Title: FI21813p1 (FBpp0074674) in Drosophila melanogaster

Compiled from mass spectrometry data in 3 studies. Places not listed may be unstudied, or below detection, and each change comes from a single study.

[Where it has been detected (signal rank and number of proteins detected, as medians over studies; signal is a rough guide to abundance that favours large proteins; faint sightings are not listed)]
prepupa  rank 3700 of 6900 (1 study)

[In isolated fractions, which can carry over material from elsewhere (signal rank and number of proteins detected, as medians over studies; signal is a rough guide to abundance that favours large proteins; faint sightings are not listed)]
L2-4 cells, final pellet  rank 400 of 3300 (1 study)

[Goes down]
fat body of third instar Drosophila melanogaster larvae | POLγ exonuclease-deficient mtDNA mutator vs tamas wild-type control | 1.9× (n=4)